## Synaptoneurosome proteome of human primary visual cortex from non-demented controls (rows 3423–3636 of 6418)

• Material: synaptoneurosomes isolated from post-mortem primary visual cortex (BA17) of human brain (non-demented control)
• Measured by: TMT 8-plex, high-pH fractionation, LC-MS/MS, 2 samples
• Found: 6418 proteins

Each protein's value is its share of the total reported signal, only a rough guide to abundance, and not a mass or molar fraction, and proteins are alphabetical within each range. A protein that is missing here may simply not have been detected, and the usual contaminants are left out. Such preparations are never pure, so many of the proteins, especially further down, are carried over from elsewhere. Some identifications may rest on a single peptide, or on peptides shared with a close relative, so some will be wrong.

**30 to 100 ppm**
{"Symbol": "A8K6S3", "Description": "cDNA FLJ77570, highly similar to Homo sapiens pleckstrin homology domain containing, family C (with FERM domain) member 1 (PLEKHC1), mRNA", "Usual location": ""}
{"Symbol": "A8MVJ9", "Description": "Putative histone PARylation factor 1-like", "Usual location": ""}
{"Symbol": "AASS", "Description": "Alpha-aminoadipic semialdehyde synthase, mitochondrial", "Usual location": "mitochondrion"}
{"Symbol": "ABHD17B", "Description": "Alpha/beta hydrolase domain-containing protein 17B", "Usual location": "cell membrane and recycling endosome membrane"}
{"Symbol": "ABL2", "Description": "Tyrosine-protein kinase ABL2", "Usual location": "cytoplasm and cytoskeleton"}
{"Symbol": "ACBD6", "Description": "Acyl-CoA-binding domain-containing protein 6", "Usual location": "cytoplasm and nucleus"}
{"Symbol": "ADAR", "Description": "Double-stranded RNA-specific adenosine deaminase", "Usual location": "cytoplasm and nucleus"}
{"Symbol": "AKT1", "Description": "RAC-alpha serine/threonine-protein kinase", "Usual location": "cytoplasm and nucleus"}
{"Symbol": "AMPD3", "Description": "AMP deaminase 3", "Usual location": ""}
{"Symbol": "ANKRD17", "Description": "Ankyrin repeat domain-containing protein 17", "Usual location": "cytoplasm and nucleus"}
{"Symbol": "ANKRD28", "Description": "Serine/threonine-protein phosphatase 6 regulatory ankyrin repeat subunit A", "Usual location": "nucleus and nucleoplasm"}
{"Symbol": "ANO10", "Description": "Anoctamin-10", "Usual location": "cell membrane"}
{"Symbol": "AP1S1", "Description": "AP-1 complex subunit sigma-1A", "Usual location": "Golgi and cytoplasmic vesicle membrane"}
{"Symbol": "APLP2", "Description": "Amyloid beta precursor like protein 2", "Usual location": "cell membrane and nucleus"}
{"Symbol": "ARHGEF9", "Description": "Rho guanine nucleotide exchange factor 9", "Usual location": "cytoplasm and postsynaptic density"}
{"Symbol": "ASPSCR1", "Description": "Tether containing UBX domain for GLUT4", "Usual location": "endomembrane system and endoplasmic reticulum"}
{"Symbol": "ASTN2", "Description": "Astrotactin-2", "Usual location": "membrane and perikaryon"}
{"Symbol": "B3KP11", "Description": "cDNA FLJ30909 fis, clone FEBRA2006165, highly similar to Neuroligin-4, X-linked", "Usual location": ""}
{"Symbol": "B4DFN6", "Description": "cDNA FLJ59866, highly similar to 2,3-cyclic-nucleotide 3-phosphodiesterase (EC 3.1.4.37)", "Usual location": ""}
{"Symbol": "B4DPS8", "Description": "cDNA FLJ60773, highly similar to Protein-glutamine gamma-glutamyltransferase 5(EC 2.3.2.13)", "Usual location": ""}
{"Symbol": "B7Z2X6", "Description": "cDNA FLJ52145, highly similar to G-protein coupled receptor family C group 5 member B", "Usual location": ""}
{"Symbol": "BRI3BP/ARHGEF17", "Description": "BRI3-binding protein", "Usual location": "mitochondrion"}
{"Symbol": "BRINP2", "Description": "BMP/retinoic acid-inducible neural-specific protein 2", "Usual location": "secreted"}
{"Symbol": "C6orf136", "Description": "Uncharacterized protein C6orf136", "Usual location": ""}
{"Symbol": "CASTOR2", "Description": "Cytosolic arginine sensor for mTORC1 subunit 2", "Usual location": "cytoplasm and cytosol"}
{"Symbol": "CBARP", "Description": "Voltage-dependent calcium channel beta subunit-associated regulatory protein", "Usual location": "cytoplasmic vesicle and secretory vesicle"}
{"Symbol": "CCDC51", "Description": "Mitochondrial potassium channel", "Usual location": "mitochondrion"}
{"Symbol": "CDC37L1", "Description": "Hsp90 co-chaperone Cdc37-like 1", "Usual location": "cytoplasm"}
{"Symbol": "CDH6", "Description": "Cadherin-6", "Usual location": "cell membrane"}
{"Symbol": "CDIPT", "Description": "CDP-diacylglycerol--inositol 3-phosphatidyltransferase", "Usual location": "endoplasmic reticulum and cell membrane"}
{"Symbol": "CDV3", "Description": "Protein CDV3 homolog", "Usual location": "cytoplasm"}
{"Symbol": "CENPF", "Description": "Centromere protein F", "Usual location": "cytoplasm and perinuclear region"}
{"Symbol": "CHMP2B", "Description": "Charged multivesicular body protein 2b", "Usual location": "cytoplasm and cytosol"}
{"Symbol": "CIAO1", "Description": "Probable cytosolic iron-sulfur protein assembly protein CIAO1", "Usual location": "cytoplasm"}
{"Symbol": "COQ6", "Description": "Ubiquinone biosynthesis monooxygenase COQ6, mitochondrial", "Usual location": "mitochondrion and Golgi"}
{"Symbol": "COX14", "Description": "Cytochrome c oxidase assembly protein COX14", "Usual location": "mitochondrion"}
{"Symbol": "CP", "Description": "Ceruloplasmin", "Usual location": ""}
{"Symbol": "CPD", "Description": "Carboxypeptidase D", "Usual location": "cell membrane"}
{"Symbol": "CPT1C", "Description": "Palmitoyl thioesterase CPT1C", "Usual location": "cell projection and dendrite"}
{"Symbol": "CSMD1", "Description": "CUB and sushi domain-containing protein 1", "Usual location": "membrane"}
{"Symbol": "CTSZ", "Description": "Cathepsin Z", "Usual location": "lysosome"}
{"Symbol": "CYP46A1", "Description": "Cholesterol 24-hydroxylase", "Usual location": "endoplasmic reticulum and microsome membrane"}
{"Symbol": "CYP4F11", "Description": "Cytochrome P450 4F11", "Usual location": "endoplasmic reticulum and microsome membrane"}
{"Symbol": "DAZAP1", "Description": "DAZ-associated protein 1", "Usual location": "cytoplasm and nucleus"}
{"Symbol": "DECR2", "Description": "Peroxisomal 2,4-dienoyl-CoA reductase [(3E)-enoyl-CoA-producing]", "Usual location": "peroxisome"}
{"Symbol": "DENND4C", "Description": "DENN domain-containing protein 4C", "Usual location": "cytoplasmic vesicle membrane and cell membrane"}
{"Symbol": "DEPDC5", "Description": "GATOR1 complex protein DEPDC5", "Usual location": "lysosome and cytoplasm"}
{"Symbol": "DERL1", "Description": "Derlin-1", "Usual location": "endoplasmic reticulum"}
{"Symbol": "DHCR7", "Description": "7-dehydrocholesterol reductase", "Usual location": "endoplasmic reticulum"}
{"Symbol": "DHTKD1", "Description": "2-oxoadipate dehydrogenase complex component E1", "Usual location": "mitochondrion"}
{"Symbol": "DNAH8", "Description": "Dynein axonemal heavy chain 8", "Usual location": "cytoplasm and cytoskeleton"}
{"Symbol": "DNAJB12", "Description": "DnaJ homolog subfamily B member 12", "Usual location": "endoplasmic reticulum and nucleus"}
{"Symbol": "DNPH1", "Description": "5-hydroxymethyl-dUMP N-hydrolase", "Usual location": "cytoplasm and nucleus"}
{"Symbol": "DPP7", "Description": "Dipeptidyl peptidase 2", "Usual location": "lysosome and cytoplasmic vesicle"}
{"Symbol": "DPY19L1", "Description": "Protein C-mannosyl-transferase DPY19L1", "Usual location": "endoplasmic reticulum"}
{"Symbol": "ECI1", "Description": "Enoyl-CoA delta isomerase 1, mitochondrial", "Usual location": "mitochondrion"}
{"Symbol": "EIF2B2", "Description": "Translation initiation factor eIF2B subunit beta", "Usual location": "cytoplasm and cytosol"}
{"Symbol": "EIF3G", "Description": "Eukaryotic translation initiation factor 3 subunit G", "Usual location": "cytoplasm and nucleus"}
{"Symbol": "EIF6", "Description": "Eukaryotic translation initiation factor 6", "Usual location": "cytoplasm and nucleus"}
{"Symbol": "ELFN2", "Description": "Protein phosphatase 1 regulatory subunit 29", "Usual location": "membrane"}
{"Symbol": "Em:AP000351.3", "Description": "Em:AP000351.3 protein", "Usual location": ""}
{"Symbol": "EPHB3", "Description": "Ephrin type-B receptor 3", "Usual location": "cell membrane and cell projection"}
{"Symbol": "ERICH3", "Description": "Glutamate-rich protein 3", "Usual location": "cell projection and cilium"}
{"Symbol": "ERLEC1", "Description": "Endoplasmic reticulum lectin 1", "Usual location": "endoplasmic reticulum"}
{"Symbol": "ERLIN1", "Description": "Erlin-1", "Usual location": "endoplasmic reticulum"}
{"Symbol": "FAM241B", "Description": "Protein FAM241B", "Usual location": "membrane"}
{"Symbol": "FARS2", "Description": "Phenylalanine--tRNA ligase, mitochondrial", "Usual location": "mitochondrion"}
{"Symbol": "FBXO7", "Description": "F-box only protein 7", "Usual location": "cytoplasm and nucleus"}
{"Symbol": "FGFR2-AHCYL1", "Description": "Adenosylhomocysteinase", "Usual location": ""}
{"Symbol": "FHIP1B", "Description": "FHF complex subunit HOOK-interacting protein 1B", "Usual location": ""}
{"Symbol": "FKBP1B/FKBP1C", "Description": "Peptidyl-prolyl cis-trans isomerase FKBP1B", "Usual location": "cytoplasm and sarcoplasmic reticulum"}
{"Symbol": "FLRT2", "Description": "Leucine-rich repeat transmembrane protein FLRT2", "Usual location": "cell membrane and endoplasmic reticulum"}
{"Symbol": "FXYD7", "Description": "FXYD domain-containing ion transport regulator 7", "Usual location": ""}
{"Symbol": "G3BP2", "Description": "Ras GTPase-activating protein-binding protein 2", "Usual location": "cytoplasm and stress granule"}
{"Symbol": "GBF1", "Description": "Golgi-specific brefeldin A-resistance guanine nucleotide exchange factor 1", "Usual location": "Golgi and endoplasmic reticulum"}
{"Symbol": "GGT1/GGT3P", "Description": "Glutathione hydrolase 1 proenzyme", "Usual location": "cell membrane"}
{"Symbol": "GMPPB", "Description": "Mannose-1-phosphate guanylyltransferase catalytic subunit beta", "Usual location": "cytoplasm"}
{"Symbol": "GNS", "Description": "N-acetylglucosamine-6-sulfatase", "Usual location": "lysosome"}
{"Symbol": "GPC4", "Description": "Glypican-4", "Usual location": "cell membrane and secreted"}
{"Symbol": "HACE1", "Description": "E3 ubiquitin-protein ligase HACE1", "Usual location": "Golgi and cytoplasm"}
{"Symbol": "HDHD3", "Description": "Haloacid dehalogenase-like hydrolase domain containing 3, isoform CRA_a", "Usual location": ""}
{"Symbol": "HIKESHI", "Description": "Protein Hikeshi", "Usual location": "cytoplasm and cytosol"}
{"Symbol": "HOMER2", "Description": "Homer protein homolog 2", "Usual location": "cytoplasm and cell membrane"}
{"Symbol": "HPX", "Description": "Hemopexin", "Usual location": "secreted"}
{"Symbol": "HSP90AB2P", "Description": "Putative heat shock protein HSP 90-beta 2", "Usual location": "cytoplasm"}
{"Symbol": "HSPA13", "Description": "Heat shock 70 kDa protein 13", "Usual location": "microsome and endoplasmic reticulum"}
{"Symbol": "HYPK", "Description": "Huntingtin-interacting protein K", "Usual location": "nucleus and cytoplasm"}
{"Symbol": "ICAM1", "Description": "Intercellular adhesion molecule 1", "Usual location": "membrane"}
{"Symbol": "IGF2R", "Description": "Cation-independent mannose-6-phosphate receptor", "Usual location": "Golgi and endosome membrane"}
{"Symbol": "ITGA6", "Description": "Integrin alpha-6", "Usual location": "cell membrane"}
{"Symbol": "ITGB4", "Description": "Integrin beta-4", "Usual location": "cell membrane and cell junction"}
{"Symbol": "KANK1", "Description": "KN motif and ankyrin repeat domain-containing protein 1", "Usual location": "cytoplasm and cell cortex"}
{"Symbol": "KCNC1", "Description": "Voltage-gated potassium channel KCNC1", "Usual location": "cell membrane and cell projection"}
{"Symbol": "KCNC3/KCNC4", "Description": "Voltage-gated potassium channel KCNC3", "Usual location": "cell membrane and presynaptic cell membrane"}
{"Symbol": "KLHL22", "Description": "Kelch-like protein 22", "Usual location": "cytoplasm and cytosol"}
{"Symbol": "KPNA4", "Description": "Importin subunit alpha-3", "Usual location": "cytoplasm and nucleus"}
{"Symbol": "KRAS", "Description": "GTPase KRas", "Usual location": "cell membrane and endomembrane system"}
{"Symbol": "LARP6", "Description": "La-related protein 6", "Usual location": "cytoplasm and nucleus"}
{"Symbol": "LCLAT1", "Description": "Lysocardiolipin acyltransferase 1", "Usual location": "endoplasmic reticulum"}
{"Symbol": "LDAH", "Description": "Lipid droplet-associated hydrolase", "Usual location": "lipid droplet and endoplasmic reticulum"}
{"Symbol": "LIMK1", "Description": "LIM domain kinase 1", "Usual location": "cytoplasm and nucleus"}
{"Symbol": "LIN7C", "Description": "Protein lin-7 homolog C", "Usual location": "cell membrane and basolateral cell membrane"}
{"Symbol": "LRFN3", "Description": "Leucine-rich repeat and fibronectin type-III domain-containing protein 3", "Usual location": "cell membrane and cell projection"}
{"Symbol": "LYRM4", "Description": "LYR motif-containing protein 4", "Usual location": "mitochondrion and nucleus"}
{"Symbol": "LYST", "Description": "Lysosomal-trafficking regulator", "Usual location": "cytoplasm"}
{"Symbol": "MAL2", "Description": "Protein MAL2", "Usual location": "cell membrane and apical cell membrane"}
{"Symbol": "MAP4K5", "Description": "Mitogen-activated protein kinase kinase kinase kinase 5", "Usual location": "cytoplasm"}
{"Symbol": "MCEE", "Description": "Methylmalonyl-CoA epimerase, mitochondrial", "Usual location": "mitochondrion"}
{"Symbol": "METTL26", "Description": "Methyltransferase-like 26", "Usual location": ""}
{"Symbol": "MIB2", "Description": "E3 ubiquitin-protein ligase MIB2", "Usual location": "cytoplasm and endosome"}
{"Symbol": "MPP3", "Description": "MAGUK p55 subfamily member 3", "Usual location": "cell membrane and apical cell membrane"}
{"Symbol": "MRPL17", "Description": "Large ribosomal subunit protein bL17m", "Usual location": "mitochondrion"}
{"Symbol": "MRPL38", "Description": "Large ribosomal subunit protein mL38", "Usual location": "mitochondrion"}
{"Symbol": "MRPL41", "Description": "Large ribosomal subunit protein mL41", "Usual location": "mitochondrion"}
{"Symbol": "MRPL48", "Description": "Large ribosomal subunit protein mL48", "Usual location": "mitochondrion"}
{"Symbol": "MTM1", "Description": "Myotubularin", "Usual location": "cytoplasm and cell membrane"}
{"Symbol": "MTPAP", "Description": "Poly(A) RNA polymerase, mitochondrial", "Usual location": "cytoplasm and mitochondrion"}
{"Symbol": "MYO9A", "Description": "Unconventional myosin-IXa", "Usual location": "membrane and cytoplasm"}
{"Symbol": "NAA35", "Description": "N-alpha-acetyltransferase 35, NatC auxiliary subunit", "Usual location": "cytoplasm"}
{"Symbol": "NLRX1", "Description": "NLR family member X1", "Usual location": "mitochondrion"}
{"Symbol": "NOVA2", "Description": "RNA-binding protein Nova-2", "Usual location": "nucleus"}
{"Symbol": "NSMF", "Description": "NMDA receptor synaptonuclear signaling and neuronal migration factor", "Usual location": "nucleus and cytoplasm"}
{"Symbol": "NTNG2", "Description": "Netrin-G2", "Usual location": "cell membrane"}
{"Symbol": "NUB1", "Description": "NEDD8 ultimate buster 1", "Usual location": "nucleus"}
{"Symbol": "NUDT21", "Description": "Cleavage and polyadenylation specificity factor subunit 5", "Usual location": "nucleus and cytoplasm"}
{"Symbol": "NUMB", "Description": "Protein numb homolog", "Usual location": "cell membrane and endosome membrane"}
{"Symbol": "OSBP2", "Description": "Oxysterol-binding protein 2", "Usual location": "membrane and cytoplasmic vesicle"}
{"Symbol": "PBDC1", "Description": "Protein PBDC1", "Usual location": ""}
{"Symbol": "PCBD2", "Description": "Pterin-4-alpha-carbinolamine dehydratase 2", "Usual location": ""}
{"Symbol": "PDK1", "Description": "[Pyruvate dehydrogenase (acetyl-transferring)] kinase isozyme 1, mitochondrial", "Usual location": "mitochondrion"}
{"Symbol": "PDZD8", "Description": "PDZ domain-containing protein 8", "Usual location": "endoplasmic reticulum"}
{"Symbol": "PHKA1", "Description": "Phosphorylase b kinase regulatory subunit alpha, skeletal muscle isoform", "Usual location": "cell membrane"}
{"Symbol": "PIGQ", "Description": "Phosphatidylinositol N-acetylglucosaminyltransferase subunit Q", "Usual location": ""}
{"Symbol": "PLBD2", "Description": "Putative phospholipase B-like 2", "Usual location": "lysosome"}
{"Symbol": "PLCXD3", "Description": "PI-PLC X domain-containing protein 3", "Usual location": "cytoplasm"}
{"Symbol": "POLR2H", "Description": "DNA-directed RNA polymerases I, II, and III subunit RPABC3", "Usual location": "nucleus and nucleolus"}
{"Symbol": "PPM1L", "Description": "Protein phosphatase 1L", "Usual location": "membrane"}
{"Symbol": "PPP1R14C", "Description": "Protein phosphatase 1 regulatory subunit 14C", "Usual location": "cytoplasm and membrane"}
{"Symbol": "PPP1R16B", "Description": "Protein phosphatase 1 regulatory inhibitor subunit 16B", "Usual location": "cell membrane and nucleus"}
{"Symbol": "PPP2R2B", "Description": "Serine/threonine-protein phosphatase 2A 55 kDa regulatory subunit B beta isoform", "Usual location": "cytoplasm and cytoskeleton"}
{"Symbol": "PRMT8", "Description": "Protein arginine N-methyltransferase 8", "Usual location": "cell membrane"}
{"Symbol": "PRPSAP2", "Description": "Phosphoribosyl pyrophosphate synthase-associated protein 2", "Usual location": ""}
{"Symbol": "PSMD10", "Description": "26S proteasome non-ATPase regulatory subunit 10", "Usual location": "cytoplasm and nucleus"}
{"Symbol": "PSMD9", "Description": "26S proteasome non-ATPase regulatory subunit 9", "Usual location": ""}
{"Symbol": "PYROXD1", "Description": "Pyridine nucleotide-disulfide oxidoreductase domain-containing protein 1", "Usual location": "nucleus and cytoplasm"}
{"Symbol": "Q53YY1", "Description": "cDNA FLJ53950, highly similar to Angiotensinogen", "Usual location": ""}
{"Symbol": "RAB13", "Description": "Ras-related protein Rab-13", "Usual location": "cell membrane and cytoplasmic vesicle membrane"}
{"Symbol": "RABGGTB", "Description": "Geranylgeranyl transferase type-2 subunit beta", "Usual location": ""}
{"Symbol": "RBP7", "Description": "Retinoid-binding protein 7", "Usual location": "cytoplasm"}
{"Symbol": "RCAN1", "Description": "Calcipressin-1", "Usual location": ""}
{"Symbol": "RIMS3", "Description": "Regulating synaptic membrane exocytosis protein 3", "Usual location": "synapse"}
{"Symbol": "RP2", "Description": "Protein XRP2", "Usual location": "cell membrane and cell projection"}
{"Symbol": "RPL14", "Description": "RPL14 protein", "Usual location": ""}
{"Symbol": "RPL31", "Description": "Large ribosomal subunit protein eL31", "Usual location": "cytoplasm"}
{"Symbol": "RPS20", "Description": "Small ribosomal subunit protein uS10", "Usual location": "cytoplasm"}
{"Symbol": "RTN2", "Description": "Reticulon-2", "Usual location": "endoplasmic reticulum and sarcoplasmic reticulum membrane"}
{"Symbol": "SCAMP4", "Description": "Secretory carrier-associated membrane protein 4", "Usual location": "membrane"}
{"Symbol": "SDC3", "Description": "Syndecan-3", "Usual location": "cell membrane"}
{"Symbol": "SELENOF", "Description": "Selenoprotein F", "Usual location": "endoplasmic reticulum"}
{"Symbol": "SELENOO", "Description": "Protein adenylyltransferase SelO, mitochondrial", "Usual location": "mitochondrion"}
{"Symbol": "SEZ6L2", "Description": "Seizure 6-like protein 2", "Usual location": "cell membrane and endoplasmic reticulum"}
{"Symbol": "SF1", "Description": "Splicing factor 1", "Usual location": "nucleus"}
{"Symbol": "SGPL1", "Description": "Sphingosine-1-phosphate lyase 1", "Usual location": "endoplasmic reticulum"}
{"Symbol": "SH3PXD2B", "Description": "SH3 and PX domain-containing protein 2B", "Usual location": "cytoplasm and cell projection"}
{"Symbol": "SIAE", "Description": "Sialate O-acetylesterase", "Usual location": "lysosome and cytoplasm"}
{"Symbol": "SLC12A9", "Description": "Solute carrier family 12 member 9", "Usual location": "cell membrane and lysosome"}
{"Symbol": "SLC39A12", "Description": "Zinc transporter ZIP12", "Usual location": "membrane"}
{"Symbol": "SLC41A3", "Description": "Solute carrier family 41 member 3", "Usual location": "mitochondrion"}
{"Symbol": "SLC7A8", "Description": "Large neutral amino acids transporter small subunit 2", "Usual location": "cell membrane and basolateral cell membrane"}
{"Symbol": "SMAD4", "Description": "Mothers against decapentaplegic homolog 4", "Usual location": "cytoplasm and nucleus"}
{"Symbol": "SMG1", "Description": "Serine/threonine-protein kinase SMG1", "Usual location": "nucleus and cytoplasm"}
{"Symbol": "SMYD3", "Description": "Histone-lysine N-methyltransferase SMYD3", "Usual location": "cytoplasm and nucleus"}
{"Symbol": "SNX14", "Description": "Sorting nexin-14", "Usual location": "lysosome and late endosome membrane"}
{"Symbol": "SPR", "Description": "Sepiapterin reductase", "Usual location": "cytoplasm"}
{"Symbol": "SPRYD4", "Description": "SPRY domain-containing protein 4", "Usual location": ""}
{"Symbol": "SRPK2", "Description": "SRSF protein kinase 2", "Usual location": "cytoplasm and nucleus"}
{"Symbol": "SSR1", "Description": "Translocon-associated protein subunit alpha", "Usual location": "endoplasmic reticulum"}
{"Symbol": "STAT6", "Description": "Signal transducer and activator of transcription 6", "Usual location": "cytoplasm and nucleus"}
{"Symbol": "STMN3", "Description": "Stathmin-3", "Usual location": "Golgi and cell projection"}
{"Symbol": "STON2", "Description": "Stonin-2", "Usual location": "cytoplasm and membrane"}
{"Symbol": "STRIP1", "Description": "Striatin-interacting protein 1", "Usual location": "cytoplasm"}
{"Symbol": "STT3B", "Description": "Dolichyl-diphosphooligosaccharide--protein glycosyltransferase subunit STT3B", "Usual location": "endoplasmic reticulum"}
{"Symbol": "STX17", "Description": "Syntaxin-17", "Usual location": "endoplasmic reticulum and smooth endoplasmic reticulum membrane"}
{"Symbol": "SVOP", "Description": "Synaptic vesicle 2-related protein", "Usual location": "cytoplasmic vesicle and secretory vesicle"}
{"Symbol": "TAGLN", "Description": "Transgelin", "Usual location": "cytoplasm"}
{"Symbol": "TBC1D4", "Description": "TBC1 domain family member 4", "Usual location": "cytoplasm"}
{"Symbol": "TBCC", "Description": "Tubulin-specific chaperone C", "Usual location": "cytoplasm"}
{"Symbol": "TCEAL2", "Description": "Transcription elongation factor A protein-like 2", "Usual location": "nucleus"}
{"Symbol": "TICAM2/TMED7", "Description": "TIR domain-containing adapter molecule 2", "Usual location": "cytoplasm and Golgi"}
{"Symbol": "TIMMDC1", "Description": "Complex I assembly factor TIMMDC1, mitochondrial", "Usual location": "mitochondrion"}
{"Symbol": "TMED9", "Description": "Transmembrane emp24 domain-containing protein 9", "Usual location": "endoplasmic reticulum and Golgi"}
{"Symbol": "TMEM160", "Description": "Transmembrane protein 160", "Usual location": "mitochondrion"}
{"Symbol": "TMEM169", "Description": "Transmembrane protein 169", "Usual location": "membrane"}
{"Symbol": "TMEM9", "Description": "Proton-transporting V-type ATPase complex assembly regulator TMEM9", "Usual location": "lysosome and late endosome membrane"}
{"Symbol": "TNS1", "Description": "Tensin-1", "Usual location": "cell surface and cell junction"}
{"Symbol": "TSTD1", "Description": "Thiosulfate:glutathione sulfurtransferase", "Usual location": "cytoplasm and perinuclear region"}
{"Symbol": "TTPAL", "Description": "Alpha-tocopherol transfer protein-like", "Usual location": ""}
{"Symbol": "TUBGCP2", "Description": "Gamma-tubulin complex component 2", "Usual location": "cytoplasm and cytoskeleton"}
{"Symbol": "TXN2", "Description": "Thioredoxin, mitochondrial", "Usual location": "mitochondrion"}
{"Symbol": "TXNDC12", "Description": "Thioredoxin domain-containing protein 12", "Usual location": "endoplasmic reticulum"}
{"Symbol": "UBL3", "Description": "Ubiquitin-like protein 3", "Usual location": "cell membrane"}
{"Symbol": "UBQLN4", "Description": "Ubiquilin-4", "Usual location": "nucleus and cytoplasm"}
{"Symbol": "UFM1", "Description": "Ubiquitin-fold modifier 1", "Usual location": "nucleus and cytoplasm"}
{"Symbol": "USP25", "Description": "Ubiquitin carboxyl-terminal hydrolase 25", "Usual location": "cytoplasm and nucleus"}
{"Symbol": "USP30", "Description": "Ubiquitin carboxyl-terminal hydrolase 30", "Usual location": "mitochondrion"}
{"Symbol": "USP46", "Description": "Ubiquitin carboxyl-terminal hydrolase 46", "Usual location": "cytoplasm"}
{"Symbol": "VPS25", "Description": "Vacuolar protein-sorting-associated protein 25", "Usual location": "cytoplasm and endosome membrane"}
{"Symbol": "VPS28", "Description": "Vacuolar protein sorting-associated protein 28 homolog", "Usual location": "cell membrane and late endosome membrane"}
{"Symbol": "VPS41", "Description": "Vacuolar protein sorting-associated protein 41 homolog", "Usual location": "endosome membrane and late endosome membrane"}
{"Symbol": "WASF3", "Description": "Actin-binding protein WASF3", "Usual location": "cytoplasm and cytoskeleton"}
{"Symbol": "XKR4", "Description": "XK-related protein 4", "Usual location": "cell membrane"}
{"Symbol": "XPO4", "Description": "Exportin-4", "Usual location": "cytoplasm and nucleus"}
{"Symbol": "ZC3H15", "Description": "Zinc finger CCCH domain-containing protein 15", "Usual location": "cytoplasm and nucleus"}
{"Symbol": "ZER1", "Description": "Protein zer-1 homolog", "Usual location": ""}